MMP7 (Matrilysin), Felis catus [P55032]

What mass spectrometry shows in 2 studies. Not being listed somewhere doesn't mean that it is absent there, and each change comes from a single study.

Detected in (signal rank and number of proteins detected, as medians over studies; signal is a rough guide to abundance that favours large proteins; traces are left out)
renal medulla	rank 670 of 2400 (1 study)
renal cortex	rank 1400 of 2600 (1 study)

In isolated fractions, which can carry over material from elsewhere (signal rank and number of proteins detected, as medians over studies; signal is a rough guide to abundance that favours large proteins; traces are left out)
kidney, amyloid fibril extract	rank 54 of 390 (1 study)